== Mus musculus Septin-11 (Sept11) ==

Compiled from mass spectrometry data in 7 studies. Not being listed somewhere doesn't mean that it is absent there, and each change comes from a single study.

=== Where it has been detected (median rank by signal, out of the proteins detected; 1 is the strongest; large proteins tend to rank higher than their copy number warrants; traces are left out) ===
* muscle	rank 1000 of 3500 (1 study)
* kidney (Mus musculus with Mouse kidney parvovirus)	rank 1300 of 2100 (1 study)
* lens fiber cells	rank 1500 of 2300 (1 study)
* cortical astrocytes	rank 2500 of 6500 (1 study)
* MH22a cells	rank 2800 of 6300 (1 study)
* NSC-34 cells	rank 4100 of 6300 (1 study)
* N9 microglia	rank 4100 of 6300 (1 study)

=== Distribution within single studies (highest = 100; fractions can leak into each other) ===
* brain 100, kidney 37, liver 23

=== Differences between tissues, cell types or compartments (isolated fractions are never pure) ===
* kidney vs brain [Mus musculus]: 2.8x lower (n=2)
* liver vs brain [Mus musculus]: 4.4x lower (n=2)

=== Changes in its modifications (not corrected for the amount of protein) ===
* S9 phosphorylation (A0A0J9YTY0): etoposide (0.5 µM, 4 h) vs untreated [mouse embryonic stem cells grown in SILAC medium]: 1.8x lower (n=2)